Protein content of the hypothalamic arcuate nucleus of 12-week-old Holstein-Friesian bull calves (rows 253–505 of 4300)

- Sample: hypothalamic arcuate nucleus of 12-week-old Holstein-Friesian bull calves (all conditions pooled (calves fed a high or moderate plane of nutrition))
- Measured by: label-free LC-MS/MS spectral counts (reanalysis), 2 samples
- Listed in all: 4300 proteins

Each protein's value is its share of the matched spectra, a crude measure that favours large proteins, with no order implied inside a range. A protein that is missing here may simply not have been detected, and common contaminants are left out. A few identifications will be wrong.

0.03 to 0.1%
symbol	accession	name
AARS1	A0AAA9T5V4	Alanine--tRNA ligase
ABLIM1	A0A3Q1MQ81	Actin binding LIM protein 1
ACAA2	Q3T0R7	3-ketoacyl-CoA thiolase, mitochondrial
ACADVL	P48818	Very long-chain specific acyl-CoA dehydrogenase, mitochondrial
ACAT1	Q29RZ0	Acetyl-CoA acetyltransferase, mitochondrial
ACO1	Q0VCU1	Cytoplasmic aconitate hydratase
ACTR3	P61157	Actin-related protein 3
ADD1	A0A3Q1N7L7	Alpha-adducin
ADD3	A0A3Q1NDE1	Adducin 3
AFDN	A0A3Q1M9W3	Afadin
AFG3L2	Q2KJI7	Mitochondrial inner membrane m-AAA protease component AFG3L2
AGL	A0AAA9SJD1	Glycogen debranching enzyme
AGRN	A0A3Q1LTY7	Agrin
AHNAK2	A0A3Q1MK97	AHNAK nucleoprotein 2
AK2	P08166	Adenylate kinase 2, mitochondrial
AKR1B1	P16116	Aldo-keto reductase family 1 member B1
ALDH18A1	Q2KJH7	Delta-1-pyrroline-5-carboxylate synthase
ALDH1A2	G3X6U1	Aldehyde dehydrogenase 1 family member A2
ALDH5A1	A0AAA9TXM1	Succinate-semialdehyde dehydrogenase
ALDH6A1	Q07536	Methylmalonate-semialdehyde/malonate-semialdehyde dehydrogenase [acylating], mitochondrial
ALDH7A1	Q2KJC9	Alpha-aminoadipic semialdehyde dehydrogenase
ALDH9A1	Q2KJH9	4-trimethylaminobutyraldehyde dehydrogenase
AMPH	A0A3Q1MHL4	Amphiphysin
AP2A2	Q0VCK5	AP-2 complex subunit alpha-2
AP2M1	Q3ZC13	AP-2 complex subunit mu
AP3D1	Q865S1	AP-3 complex subunit delta-1
APOA1	P15497	Apolipoprotein A-I
ARF1	P84080	ADP-ribosylation factor 1
ARHGDIA	P19803	Rho GDP-dissociation inhibitor 1
ATP1B1	G3MWR4	Sodium/potassium-transporting ATPase subunit beta
ATP2A2	A0AAA9T933	Calcium-transporting ATPase
ATP6V0A1	Q29466	V-type proton ATPase 116 kDa subunit a 1
ATP6V1E1	P11019	V-type proton ATPase subunit E 1
ATP8A1	Q29449	Probable phospholipid-transporting ATPase IA
BIN1	E1BNG8	Myc box-dependent-interacting protein 1
BLVRB	P52556	Flavin reductase (NADPH)
CAD	A0AAA9SJJ8	Multifunctional protein CAD
CALB2	Q3ZBY3	Calretinin
CCT4	Q2T9X2	T-complex protein 1 subunit delta
CCT7	Q2NKZ1	T-complex protein 1 subunit eta
CFDP2	O02751	Craniofacial development protein 2
CHGB	P23389	Secretogranin-1
CKAP4	F1ME65	Cytoskeleton associated protein 4
CLASP2	A0AAA9SFG5	CLIP-associating protein 1
CLIP1	A0A3Q1MMB2	CAP-Gly domain containing linker protein 1
CNDP2	Q3ZC84	Cytosolic non-specific dipeptidase
COL1A1	P02453	Collagen alpha-1(I) chain
COPB1	A0JN39	Coatomer subunit beta
COPB2	P35605	Coatomer subunit beta'
COPS4	Q3SZA0	COP9 signalosome complex subunit 4
COX4I1	P00423	Cytochrome c oxidase subunit 4 isoform 1, mitochondrial
CPT2	Q2KJB7	Carnitine O-palmitoyltransferase 2, mitochondrial
CSE1L	A5D785	Exportin-2
CTNNA1	Q3MHM6	Catenin alpha-1
CTNND1	A0ABI0NUK1	Catenin delta 1
CTNND2	A0A3Q1M8I2	Catenin delta 2
CTSD	P80209	Cathepsin D
CYB5R3	P07514	NADH-cytochrome b5 reductase 3
CYFIP2	A0AAA9S3J4	Cytoplasmic FMR1-interacting protein
DARS1	Q3SYZ4	Aspartate--tRNA ligase, cytoplasmic
DBI	P07107	Acyl-CoA-binding protein
DBN1	A0A3S5ZP47	Drebrin
DDB1	A1A4K3	DNA damage-binding protein 1
DDX31	A0AAA9RRF7	ATP-dependent RNA helicase
DDX39B	Q3T147	Spliceosome RNA helicase DDX39B
DES	O62654	Desmin
DLD	F1N206	Dihydrolipoyl dehydrogenase, mitochondrial
DPP3	A0AAA9T7D8	Dipeptidyl peptidase 3
DYNC1I2	Q0III3	Cytoplasmic dynein 1 intermediate chain 2
E1BCL3	E1BCL3	Nucleophosmin
EHD2	Q2KJ47	EH-domain containing 2
EHD3	A5D7E1	EH domain containing 3
EIF4A2	Q3SZ65	Eukaryotic initiation factor 4A-II
ENO3	Q3ZC09	Beta-enolase
EPHX1	A0A3Q1M9R4	Epoxide hydrolase 1
EPPK1	A0A3Q1LMV9	Epiplakin 1
EPS15L1	A0A3Q1MMI6	Epidermal growth factor receptor substrate 15-like 1
ESD	Q08E20	S-formylglutathione hydrolase
EZR	P31976	Ezrin
FBP1	Q3SZB7	Fructose-1,6-bisphosphatase 1
FERMT2	A0AAA9SXS5	FERM domain containing kindlin 2
FGB	P02676	Fibrinogen beta chain
FSCN1	Q3MHK9	Fascin
G6PD	A0AAA9SCJ6	Glucose-6-phosphate 1-dehydrogenase
GAP43	P06836	Neuromodulin
GARS1	A5D7A2	Glycine--tRNA ligase
GART	Q59A32	Trifunctional purine biosynthetic protein adenosine-3
GATD3	F6Q0E0	Glutamine amidotransferase class 1 domain containing 3
GCN1	A0A3Q1N191	Stalled ribosome sensor GCN1
GJA1	P18246	Gap junction alpha-1 protein
GOT2	P12344	Aspartate aminotransferase, mitochondrial
GPRIN1	F1N748	G protein regulated inducer of neurite outgrowth 1
H2BC12	Q2M2T1	Histone H2B type 1-K
HDGF	Q9XSK7	Hepatoma-derived growth factor
HK1	P27595	Hexokinase-1
HNRNPA1	P09867	Heterogeneous nuclear ribonucleoprotein A1
HNRNPA3	E1BEG2	Heterogeneous nuclear ribonucleoprotein A3
HNRNPD	A0A3Q1M8I4	Heterogeneous nuclear ribonucleoprotein D0
HNRNPH1	A0A3Q1N348	Heteroous nuclear ribonucleoprotein H1
HNRNPL	A0AAA9T365	Heteroous nuclear ribonucleoprotein L
HNRNPU	A2VDN7	Heterogeneous nuclear ribonucleoprotein U
HNRNPUL2	E1BNQ9	Heterogeneous nuclear ribonucleoprotein U-like protein 2
HPRT1	Q3SZ18	Hypoxanthine-guanine phosphoribosyltransferase
HPX	Q3SZV7	Hemopexin
HSPA12A	A0AAA9RXG1	Heat shock 70 kDa protein 12A
HSPA4L	A0A3Q1M7L5	Heat shock 70 kDa protein 4L
HSPE1	P61603	10 kDa heat shock protein, mitochondrial
IARS1	A0AAA9TK25	Isoleucine--tRNA ligase, cytoplasmic
IDH1	Q9XSG3	Isocitrate dehydrogenase [NADP] cytoplasmic
IDH2	Q04467	Isocitrate dehydrogenase [NADP], mitochondrial
IDH3B	O77784	Isocitrate dehydrogenase [NAD] subunit beta, mitochondrial
ILF3	F1MMA0	Interleukin enhancer binding factor 3
ITGA6	E1BFQ6	Integrin alpha-6
ITGB1	P53712	Integrin beta-1
KHSRP	A0A3Q1NE05	Far upstream element-binding protein 2
KIF5B	A0A3Q1MXL6	Kinesin-like protein
KLC1	A0AAA9SC40	Kinesin light chain
KPNB1	E1BFV0	Importin subunit beta-1
KRT18	A6H7D3	KRT18 protein
LAMB2	E1BDK6	Laminin subunit beta-2
LAMC1	F1MD77	Laminin subunit gamma-1
LARS1	A6QLR2	Leucine--tRNA ligase, cytoplasmic
LCP1	A0A3Q1LSN0	Lymphocyte cytosolic protein 1
LETM1	Q0VCA3	Mitochondrial proton/calcium exchanger protein
LSAMP	A0A3Q1MYV4	Limbic system associated membrane protein
LTA4H	Q3SZH7	Leukotriene A-4 hydrolase
LUM	Q05443	Lumican
MACROH2A1	A0AAA9T2Q5	MacroH2A.1 histone
MAOA	P21398	Amine oxidase [flavin-containing] A
MAOB	P56560	Amine oxidase [flavin-containing] B
MAPT	P29172	Microtubule-associated protein tau
MBP	P02687	Myelin basic protein
MTHFD1	A4FUD0	C-1-tetrahydrofolate synthase, cytoplasmic
MX1	P79135	Interferon-induced GTP-binding protein Mx1
MYL6	P60661	Myosin light polypeptide 6
MYL9	Q5E9E2	Myosin regulatory light polypeptide 9
MYO18A	A0AAA9S813	Unconventional myosin-XVIIIa
MYO1C	Q27966	Unconventional myosin-Ic
MYO6	E1BPK6	Unconventional myosin-VI
NAPA	P81125	Alpha-soluble NSF attachment protein
NCKAP1	A0A3Q1MWL3	Nck-associated protein 1
NCL	E1B8K6	Nucleolin
NDRG2	Q3ZBA8	Protein NDRG2
NEFH	A0AAA9TL86	Neurofilament heavy polypeptide
NID1	A6QNS6	Nidogen-1
NID2	A7E306	Nidogen-2
NUCB1	Q0P569	Nucleobindin-1
NUCB2	F6Q8A8	Nucleobindin 2
PAK2	A0A3Q1M0G8	non-specific serine/threonine protein kinase
PARP1	P18493	Poly [ADP-ribose] polymerase 1
PBXIP1	A6QLY7	Pre-B-cell leukemia transcription factor-interacting protein 1
PCCB	Q2TBR0	Propionyl-CoA carboxylase beta chain, mitochondrial
PCMT1	P15246	Protein-L-isoaspartate(D-aspartate) O-methyltransferase
PCSK1N	F6Q794	Proprotein convertase subtilisin/kexin type 1 inhibitor
PCYOX1	F1N2K1	Prenylcysteine oxidase 1
PDHA1	A7MB35	Pyruvate dehydrogenase E1 component subunit alpha, somatic form, mitochondrial
PDHB	P11966	Pyruvate dehydrogenase E1 component subunit beta, mitochondrial
PDIA6	A6QNL5	Protein disulfide-isomerase A6
PFKM	Q0IIG5	ATP-dependent 6-phosphofructokinase, muscle type
PFKP	E1BCW3	ATP-dependent 6-phosphofructokinase
PFN1	P02584	Profilin-1
PGD	A0A3S5ZPM3	6-phosphogluconate dehydrogenase, decarboxylating
PGM1	Q08DP0	Phosphoglucomutase-1
PGM2	A6QQ11	PGM2 protein
PHGDH	Q5EAD2	D-3-phosphoglycerate dehydrogenase
PLS3	A7E3Q8	Plastin-3
PLXNB2	G3X755	Plexin-B2
PPID	P26882	Peptidyl-prolyl cis-trans isomerase D
PPP1R12A	A0A3Q1MLL6	Protein phosphatase 1 regulatory subunit
PRDX2	Q9BGI3	Peroxiredoxin-2
PRELP	Q9GKN8	Prolargin
PRPF8	A7Z025	Pre-mRNA-processing-splicing factor 8
PSMC5	P62194	26S proteasome regulatory subunit 8
PSMD1	A0AAA9TQK0	26S proteasome non-ATPase regulatory subunit 1
PSMD11	Q2KI42	26S proteasome non-ATPase regulatory subunit 11
PSMD2	P56701	26S proteasome non-ATPase regulatory subunit 2
PSMD3	Q2KJ46	26S proteasome non-ATPase regulatory subunit 3
PSME1	Q4U5R3	Proteasome activator complex subunit 1
PTPN11	A0AAA9ST00	Tyrosine-protein phosphatase non-receptor type
PYGM	P79334	Glycogen phosphorylase, muscle form
Q8HYY3	Q8HYY3	L-caldesmon
RAB14	Q3ZBG1	Ras-related protein Rab-14
RAB1A	A0A3Q1N147	small monomeric GTPase
RAB3C	P10949	Ras-related protein Rab-3C
RAB3GAP2	A0AAA9T768	RAB3 GTPase activating non-catalytic protein subunit 2
RAP1GDS1	Q04173	Rap1 GTPase-GDP dissociation stimulator 1
RCN2	Q0VCQ9	Reticulocalbin-2
RHOA	P61585	Transforming protein RhoA
ROCK2	Q28021	Rho-associated protein kinase 2
RPS3	Q3T169	Small ribosomal subunit protein uS3
RTCB	Q5E9T9	RNA-splicing ligase RtcB homolog
RUFY3	A0AAA9SSG8	RUN and FYVE domain containing 3
SAFB	A0AAF6DM79	Scaffold attachment factor B
SARS1	Q9GMB8	Serine--tRNA ligase, cytoplasmic
SCGN	A5PJN0	Secretagogin
SCP2	P07857	Sterol carrier protein 2
SCRN1	P83939	Secernin-1
SDHA	P31039	Succinate dehydrogenase [ubiquinone] flavoprotein subunit, mitochondrial
SELENBP1	Q2KJ32	Methanethiol oxidase
SEPTIN11	A2VE99	Septin-11
SERBP1	A0AAF6DM04	SERPINE1 mRNA binding protein 1
SERPINA1	P34955	Alpha-1-antiproteinase
SERPINA3-1	Q9TTE1	Serpin A3-1
SERPINB6	O02739	Serpin B6
SERPINC1	P41361	Antithrombin-III
SERPINH1	Q2KJH6	Serpin H1
SF3B2	A4FV01	SF3B2 protein
SFPQ	E1BQ37	Splicing factor proline and glutamine rich
SKIC3	A0A3Q1M8Y4	Superkiller complex protein 3
SLC25A12	A0AAA9SCC8	Solute carrier family 25 member 12
SLC25A3	P12234	Solute carrier family 25 member 3
SLC4A4	Q9GL77	Electrogenic sodium bicarbonate cotransporter 1
SMC1A	O97593	Structural maintenance of chromosomes protein 1A
smc3	Q6IEF4	Structural maintenance of chromosomes protein
SND1	Q863B3	Staphylococcal nuclease domain-containing protein 1
SNRNP200	E1BH78	U5 small nuclear ribonucleoprotein 200 kDa helicase
SNX2	Q2TBW7	Sorting nexin-2
SOD2	P41976	Superoxide dismutase [Mn], mitochondrial
SORBS1	A0A3Q1LRD5	Sorbin and SH3 domain containing 1
SPTBN2	A0AAA9TLS4	Spectrin beta chain
SRSF1	Q0VCY7	Serine/arginine-rich splicing factor 1
ST13	A7E3S8	Heat shock 70kD protein binding protein
STAT1	A0A3Q1ME65	Signal transducer and activator of transcription
STX1B	P61267	Syntaxin-1B
SYNE2	F1MF78	Nesprin-2
SYNJ1	O18964	Synaptojanin-1
TAGLN2	Q5E9F5	Transgelin-2
TARS1	Q3ZBV8	Threonine--tRNA ligase 1, cytoplasmic
TBCD	Q28205	Tubulin-specific chaperone D
TJP1	A0AAA9S4Y0	Zona occludens protein 1
TKT	Q6B855	Transketolase
TNR	E1BKN2	Tenascin-R
TNS1	Q9GLM4	Tensin-1
TP53BP1	E1BDS6	TP53-binding protein 1
TPPP	Q27957	Tubulin polymerization-promoting protein
TRIM2	A4IF63	Tripartite motif-containing protein 2
TXNL1	A0AAA9SQ31	Thioredoxin-like protein 1
UBA6	A4FV03	Ubiquitin-like modifier-activating enzyme 6
UBR4	A0AAA9TU63	Ubiquitin protein ligase E3 component n-recognin 4
UGGT1	A0AAA9TE87	UDP-glucose ceramide glucosyltransferase-like 1
UQCRC2	P23004	Cytochrome b-c1 complex subunit 2, mitochondrial
USO1	P41541	General vesicular transport factor p115
USP14	Q0IIF7	Ubiquitin carboxyl-terminal hydrolase 14
USP5	F1N3P2	Ubiquitin carboxyl-terminal hydrolase
VAT1	F1MUP9	Synaptic vesicle membrane protein VAT-1 homolog
VAT1L	F6RA71	Vesicle amine transport 1 like
VGF	P86435	Neurosecretory protein VGF
VPS13C	E1BPX1	Vacuolar protein sorting 13 homolog C
VWA5A	F1N0E6	von Willebrand factor A domain-containing protein 5A
XPO1	E1BE98	Exportin-1
YARS	Q0III5	Tyrosine--tRNA ligase
YWHAB	P68250	14-3-3 protein beta/alpha
YWHAH	P68509	14-3-3 protein eta